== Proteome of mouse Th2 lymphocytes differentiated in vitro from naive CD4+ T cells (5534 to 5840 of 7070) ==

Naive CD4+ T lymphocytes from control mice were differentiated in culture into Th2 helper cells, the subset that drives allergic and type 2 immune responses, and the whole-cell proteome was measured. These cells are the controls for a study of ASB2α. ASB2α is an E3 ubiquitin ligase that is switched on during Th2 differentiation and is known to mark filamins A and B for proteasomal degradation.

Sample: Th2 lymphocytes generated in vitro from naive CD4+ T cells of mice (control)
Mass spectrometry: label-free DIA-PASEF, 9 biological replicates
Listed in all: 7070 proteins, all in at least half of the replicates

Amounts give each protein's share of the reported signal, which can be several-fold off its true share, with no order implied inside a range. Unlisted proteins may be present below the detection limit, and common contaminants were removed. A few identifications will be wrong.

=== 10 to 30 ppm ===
1110059E24Rik, RIKEN cDNA 1110059E24 gene
Cdkn2aipnl, CDKN2AIP N-terminal-like protein
Dennd10, DENN domain-containing protein 10
Donson, Protein downstream neighbor of Son
Fbln1, Fibulin-1
Fuca2, Plasma alpha-L-fucosidase
Gba2, Non-lysosomal glucosylceramidase
Gpm6b, Neuronal membrane glycoprotein M6-b
Hemk1, MTRF1L release factor glutamine methyltransferase
Ints15, Integrator complex subunit 15
Irgm2, Immunity-related GTPase family M protein 2
Mthfs, 5-formyltetrahydrofolate cyclo-ligase
Myo10, Unconventional myosin-X
Necap2, Adaptin ear-binding coat-associated protein 2
Pcgf1, Polycomb group RING finger protein 1
Pdlim7, PDZ and LIM domain protein 7
Pex11g, Peroxisomal membrane protein 11C
Phkb, Phosphorylase b kinase regulatory subunit beta
Rhof, Rho-related GTP-binding protein RhoF
Sell, L-selectin
Slc35b3, Adenosine 3'-phospho 5'-phosphosulfate transporter 2
Slx4ip, Protein SLX4IP
Snx20, Sorting nexin 20
Spg21, Maspardin
Tbp, TATA-box-binding protein
Tjap1, Tight junction-associated protein 1
Tmem135, Transmembrane protein 135
Txndc15, Thioredoxin domain-containing protein 15
Ubn1, Ubinuclein-1
Wdr45b, WD repeat domain phosphoinositide-interacting protein 3
Xiap, E3 ubiquitin-protein ligase XIAP
Yrdc, Threonylcarbamoyl-AMP synthase
Zfx, Zinc finger X-chromosomal protein
Zkscan1, Zinc finger protein with KRAB and SCAN domains 1

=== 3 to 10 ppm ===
9130019O22Rik, Zinc finger protein 747
A430005L14Rik, RIKEN cDNA A430005L14 gene
Abcg1, ATP-binding cassette sub-family G member 1
Abhd16a, Phosphatidylserine lipase ABHD16A
Abhd17b, Alpha/beta hydrolase domain-containing protein 17B
Abi3, ABI gene family member 3
Abl1, Tyrosine-protein kinase ABL1
Abtb2, Ankyrin repeat and BTB/POZ domain-containing protein 2
Agap3, Arf-GAP with GTPase, ANK repeat and PH domain-containing protein 3
Ahdc1, Transcription factor Gibbin
Aida, Axin interactor, dorsalization-associated protein
Aim2, Interferon-inducible protein AIM2
Aldh6a1, Methylmalonate-semialdehyde/malonate-semialdehyde dehydrogenase [acylating], mitochondrial
Alg11, GDP-Man:Man(3)GlcNAc(2)-PP-Dol alpha-1,2-mannosyltransferase
Alg3, Dol-P-Man:Man(5)GlcNAc(2)-PP-Dol alpha-1,3-mannosyltransferase
Alkbh8, tRNA (carboxymethyluridine(34)-5-O)-methyltransferase ALKBH8
Ammecr1, Nuclear protein AMMECR1
Anapc10, Anaphase-promoting complex subunit 10
Anapc16, Anaphase-promoting complex subunit 16
Ankrd11, Ankyrin repeat domain-containing protein 11
Ankrd46, Ankyrin repeat domain-containing protein 46
Antkmt, Adenine nucleotide translocase lysine N-methyltransferase
Ap4e1, AP-4 complex subunit epsilon-1
Aptx, Aprataxin
Aqp9, Aquaporin-9
Arfrp1, ADP-ribosylation factor-related protein 1
Arl6ip1, ADP-ribosylation factor-like protein 6-interacting protein 1
Armcx4, Armadillo repeat containing, X-linked 4
Asb2, Ankyrin repeat and SOCS box protein 2
Azi2, 5-azacytidine-induced protein 2
B3galt6, Beta-1,3-galactosyltransferase 6
B3gat3, Galactosylgalactosylxylosylprotein 3-beta-glucuronosyltransferase 3
Bag3, BAG family molecular chaperone regulator 3
Batf, Basic leucine zipper transcriptional factor ATF-like
Bcl2l11, Bcl-2-like protein 11
Bcl9, B-cell CLL/lymphoma 9 protein
Bltp1, Bridge-like lipid transfer protein family member 1
Bola3, BolA-like protein 3
Borcs6, BLOC-1-related complex subunit 6
Brwd1, Bromodomain and WD repeat-containing protein 1
C1galt1c1, C1GALT1-specific chaperone 1
C3, Complement C3
Calcoco1, Calcium-binding and coiled-coil domain-containing protein 1
Ccdc134, Coiled-coil domain-containing protein 134
Ccdc186, Coiled-coil domain-containing protein 186
Ccdc69, Coiled-coil domain-containing protein 69
Ccndbp1, Cyclin-D1-binding protein 1
Cdc42bpa, Serine/threonine-protein kinase MRCK alpha
Cebpb, CCAAT/enhancer-binding protein beta
Cenpm, Centromere protein M
Cenpo, Centromere protein O
Cenpu, Centromere protein U
Chd6, Chromodomain-helicase-DNA-binding protein 6
Cnst, Consortin
Commd7, COMM domain-containing protein 7
Creg1, Protein CREG1
Ctnna2, Catenin alpha-1
Ctse, Cathepsin E
Cyp4f13, Cytochrome P450 CYP4F16
Dcp1b, mRNA-decapping enzyme 1B
Dennd1b, DENN domain-containing protein 1B
Dgat1, Diacylglycerol O-acyltransferase 1
Dhdh, Trans-1,2-dihydrobenzene-1,2-diol dehydrogenase
Dhx40, Probable ATP-dependent RNA helicase DHX40
Dnah9, Dynein, axonemal, heavy chain 9
Dop1b, Protein dopey-2
Dph6, Diphthine--ammonia ligase
Dusp19, Dual specificity phosphatase 19
Dusp23, Dual specificity protein phosphatase 23
Dusp3, Dual specificity protein phosphatase 3
Eapp, E2F-associated phosphoprotein
Enoph1, Enolase-phosphatase E1
Enox2, Ecto-NOX disulfide-thiol exchanger 2
Evi5l, Ecotropic viral integration site 5 like
Exoc6b, Exocyst complex component 6B
Faap100, Fanconi anemia core complex-associated protein 100
Fam110a, Protein FAM110A
Fam185a, Protein FAM185A
Fam98c, Family with sequence similarity 98, member C
Fbxl18, F-box and leucine-rich repeat protein 18
Fdft1, Squalene synthase
Fdx2, Ferredoxin-2, mitochondrial
Fn3krp, Ketosamine-3-kinase
Foxn3, Forkhead box protein N3
Foxn4, Forkhead box protein N4
Ftsj1, tRNA (cytidine(32)/guanosine(34)-2'-O)-methyltransferase
Fut4, Alpha-(1,3)-fucosyltransferase 4
Fyco1, FYVE and coiled-coil domain-containing protein 1
Gadd45gip1, Large ribosomal subunit protein mL64
Gatad1, GATA zinc finger domain-containing protein 1
Gatd1, Glutamine amidotransferase-like class 1 domain-containing protein 1
Gcdh, Glutaryl-CoA dehydrogenase, mitochondrial
Gga2, ADP-ribosylation factor-binding protein GGA2
Ggta1, N-acetyllactosaminide alpha-1,3-galactosyltransferase
Gins2, DNA replication complex GINS protein PSF2
Glce, D-glucuronyl C5-epimerase
Gnl3l, Guanine nucleotide-binding protein-like 3-like protein
Gpam, Glycerol-3-phosphate acyltransferase 1, mitochondrial
Gpr171, G-protein coupled receptor 171
Gpsm3, G-protein-signaling modulator 3
Gtpbp3, tRNA modification GTPase GTPBP3, mitochondrial
Guf1, Translation factor Guf1, mitochondrial
Hdac5, Histone deacetylase 4
Hemk2, Methyltransferase HEMK2
Hmces, Abasic site processing protein HMCES
Hmg20b, SWI/SNF-related matrix-associated actin-dependent regulator of chromatin subfamily E member 1-related
Il21r, Interleukin-21 receptor
Il24, Interleukin-24
Ipo13, Importin-13
Irak1, Interleukin-1 receptor-associated kinase 1
Itga4, Integrin alpha-4
Itgb5, Integrin beta-5
Itpk1, Inositol-tetrakisphosphate 1-kinase
Jund, Transcription factor JunD
Kat6b, Histone acetyltransferase KAT6A
Kctd5, BTB/POZ domain-containing protein KCTD5
Kif13a, Kinesin-like protein KIF1C
Kif16b, Kinesin-like protein KIF1C
Kif17, Kinesin-like protein KIF17
Kptn, KICSTOR complex protein kaptin
Lama1, Laminin subunit alpha-1
Lamtor1, Ragulator complex protein LAMTOR1
Leng1, Leukocyte receptor cluster member 1 homolog
Lgmn, Legumain
Lin37, Protein lin-37 homolog
Lpcat4, Lysophospholipid acyltransferase LPCAT4
Lrif1, Ligand-dependent nuclear receptor-interacting factor 1
Lrrc41, Leucine-rich repeat-containing protein 41
Lrrc8d, Volume-regulated anion channel subunit LRRC8D
Luzp1, Leucine zipper protein 1
Mad2l1bp, MAD2L1-binding protein
Maf1, Repressor of RNA polymerase III transcription MAF1 homolog
Mafg, Transcription factor MafG
Man2a2, Alpha-mannosidase 2x
Map1lc3b, Microtubule-associated protein 1 light chain 3 beta
Mcub, Calcium uniporter regulatory subunit MCUb, mitochondrial
Mcur1, Mitochondrial calcium uniporter regulator 1
Mettl18, Histidine protein methyltransferase 1 homolog
Mettl21A, Protein N-lysine methyltransferase METTL21A
Mgme1, Mitochondrial genome maintenance exonuclease 1
Mgst3, Glutathione S-transferase 3, mitochondrial
Mib2, E3 ubiquitin-protein ligase MIB2
Micall1, MICAL-like protein 1
Micall2, MICAL-like protein 2
Micu1, Calcium uptake protein 1, mitochondrial
Mindy1, Ubiquitin carboxyl-terminal hydrolase MINDY-1
Mitd1, MIT domain-containing protein 1
Mknk1, MAP kinase-interacting serine/threonine-protein kinase 1
Mlxip, MLX-interacting protein
Mlycd, Malonyl-CoA decarboxylase, mitochondrial
Mndal, Myeloid cell nuclear differentiation antigen-like protein
Moap1, Modulator of apoptosis 1
Mrpl42, Large ribosomal subunit protein mL42
Mrps18c, Small ribosomal subunit protein bS18m
Mrps6, Small ribosomal subunit protein bS6m
Mtbp, Mdm2-binding protein
Mthfsd, Methenyltetrahydrofolate synthase domain-containing protein
Mtif2, Translation initiation factor IF-2, mitochondrial
Mtpap, Poly(A) RNA polymerase, mitochondrial
Mtr, Methionine synthase
Ndufb8, NADH dehydrogenase [ubiquinone] 1 beta subcomplex subunit 8, mitochondrial
Neil3, Endonuclease 8-like 3
Nek4, Serine/threonine-protein kinase Nek4
Nmnat3, Nicotinamide/nicotinic acid mononucleotide adenylyltransferase 3
Nudt2, Bis(5'-nucleosyl)-tetraphosphatase [asymmetrical]
Nudt4, Diphosphoinositol polyphosphate phosphohydrolase 2
Oma1, Metalloendopeptidase OMA1, mitochondrial
Oxnad1, Oxidoreductase NAD-binding domain-containing protein 1
Pagr1a, PAXIP1-associated glutamate-rich protein 1A
Pcbd2, 4a-hydroxytetrahydrobiopterin dehydratase
Pcgf6, Polycomb group RING finger protein 6
Pctp, Phosphatidylcholine transfer protein
Pde3b, cGMP-inhibited 3',5'-cyclic phosphodiesterase 3B
Pde4dip, Myomegalin
Pdia2, Protein disulfide-isomerase A2
Peg10, Retrotransposon-derived protein PEG10
Phka2, Phosphorylase b kinase regulatory subunit alpha, liver isoform
Pign, GPI ethanolamine phosphate transferase 1
Pigx, Phosphatidylinositol-glycan biosynthesis class X protein
Pik3ap1, Phosphoinositide 3-kinase adapter protein 1
Pim1, Serine/threonine-protein kinase pim-1
Plpp6, Polyisoprenoid diphosphate/phosphate phosphohydrolase PLPP6
Plxnb2, Plexin-B2
Pms1, PMS1 homolog 1, mismatch repair system component
Pnpla7, Patatin-like phospholipase domain-containing protein 7
Poc1a, POC1 centriolar protein homolog A
Polg, DNA polymerase subunit gamma-1
Polr1d, DNA-directed RNA polymerases I and III subunit RPAC2
Polr2f, DNA-directed RNA polymerases I, II, and III subunit RPABC2
Prdm2, PR domain containing 2, with ZNF domain
Prxl2b, Prostamide/prostaglandin F synthase
Pyroxd1, Pyridine nucleotide-disulfide oxidoreductase domain-containing protein 1
Q3U6N9, UPF0488 protein C8orf33 homolog
Q9CWU4, UPF0690 protein C1orf52 homolog
Qsox1, Sulfhydryl oxidase 1
Rbsn, Rabenosyn-5
Rcan3, Calcipressin-3
Rcor1, REST corepressor 1
Rdh12, Retinol dehydrogenase 12
Rft1, Protein RFT1 homolog
Rgn, Regucalcin
Rhbdf2, Inactive rhomboid protein 2
Ric1, Guanine nucleotide exchange factor subunit RIC1
Rnf170, E3 ubiquitin-protein ligase RNF170
Rnf6, E3 ubiquitin-protein ligase RNF6
Rpap2, Putative RNA polymerase II subunit B1 CTD phosphatase Rpap2
Rreb1, Ras-responsive element-binding protein 1
Rtel1, Regulator of telomere elongation helicase 1
Runx2, Runt-related transcription factor 3
Rxrb, Retinoic acid receptor RXR-beta
S1pr4, Sphingosine 1-phosphate receptor 4
Sephs2, Selenide, water dikinase 2
Sepsecs, O-phosphoseryl-tRNA(Sec) selenium transferase
Setd1b, Histone-lysine N-methyltransferase SETD1B
Slamf6, SLAM family member 6
Slc25a36, Solute carrier family 25 member 36
Slc28a2, Sodium/nucleoside cotransporter 2
Slc30a5, Proton-coupled zinc antiporter SLC30A5
Slc35f2, Solute carrier family 35 member F2
Slc9a6, Sodium/hydrogen exchanger 6
Slfn2, Schlafen family member 2
Spice1, Spindle and centriole-associated protein 1
Spint2, Kunitz-type protease inhibitor 2
Spryd7, SPRY domain-containing protein 7
St3gal4, CMP-N-acetylneuraminate-beta-galactosamide-alpha-2,3-sialyltransferase 4
Stard3nl, STARD3 N-terminal-like protein
Sumf1, Formylglycine-generating enzyme
Syk, Tyrosine-protein kinase ZAP-70
Szt2, KICSTOR complex protein SZT2
Tango2, Transport and Golgi organization 2 homolog
Tbc1d2b, TBC1 domain family member 2B
Tchh, Trichohyalin
Tdg, G/T mismatch-specific thymine DNA glycosylase
Telo2, Telomere length regulation protein TEL2 homolog
Tigar, Fructose-2,6-bisphosphatase TIGAR
Tma16, Translation machinery-associated protein 16
Tmem167b, Protein kish-B
Tmem245, Transmembrane protein 245
Tmem256, Transmembrane protein 256
Tmem63a, Mechanosensitive cation channel TMEM63A
Tomm40l, Mitochondrial import receptor subunit TOM40B
Tprkb, EKC/KEOPS complex subunit Tprkb
Traf3, TNF receptor-associated factor 3
Traf7, E3 ubiquitin-protein ligase TRAF7
Trappc5, Trafficking protein particle complex subunit 5
Trbv19, T cell receptor beta, variable 19
Trim11, E3 ubiquitin-protein ligase TRIM11
Trim59, Tripartite motif-containing protein 59
Trp53, Cellular tumor antigen p53
Trpc4, Short transient receptor potential channel 4
Tsc1, Hamartin
Tsr2, Pre-rRNA-processing protein TSR2 homolog
Ttc14, Tetratricopeptide repeat protein 14
Tyw3, tRNA wybutosine-synthesizing protein 3 homolog
Ube3b, Ubiquitin-protein ligase E3B
Ugcg, Ceramide glucosyltransferase
Unkl, Putative E3 ubiquitin-protein ligase UNKL
Usf2, Upstream stimulatory factor 2
Uxs1, UDP-glucuronic acid decarboxylase 1
Vsir, V-type immunoglobulin domain-containing suppressor of T-cell activation
Wbp4, WW domain-binding protein 4
Wdfy4, WD repeat- and FYVE domain-containing protein 4
Wee1, Wee1-like protein kinase
Xpnpep3, Xaa-Pro aminopeptidase 3
Yeats2, YEATS domain-containing protein 2
Zbtb21, Zinc finger and BTB domain containing 21
Zcrb1, Zinc finger CCHC-type and RNA-binding motif-containing protein 1
Zdhhc13, Palmitoyltransferase ZDHHC13
Zer1, Protein zer-1 homolog
Zfp1, Zinc finger protein 1
Zfp869, Zinc finger protein 869
Znf131, Zinc finger protein 131
Znf516, Zinc finger protein 516